Title: NADH-ubiquinone oxidoreductase 75 kDa subunit, mitochondrial (ndufs1), Xenopus tropicalis

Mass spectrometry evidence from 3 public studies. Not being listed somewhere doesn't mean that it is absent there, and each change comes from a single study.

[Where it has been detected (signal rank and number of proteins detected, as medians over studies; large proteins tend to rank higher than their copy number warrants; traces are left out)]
embryo  rank 88 of 1900 (1 study)
toe tip  rank 560 of 2300 (1 study)
toe tip with claw  rank 660 of 2100 (1 study)
back skin  rank 840 of 2100 (1 study)

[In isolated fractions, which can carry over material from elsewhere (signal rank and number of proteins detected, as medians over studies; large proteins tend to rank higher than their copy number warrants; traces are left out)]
skin, stratum corneum  rank 320 of 1200 (1 study)

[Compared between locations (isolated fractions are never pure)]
clawless outer toe tips vs back skin [Xenopus tropicalis]: 1.8-fold higher (n=3)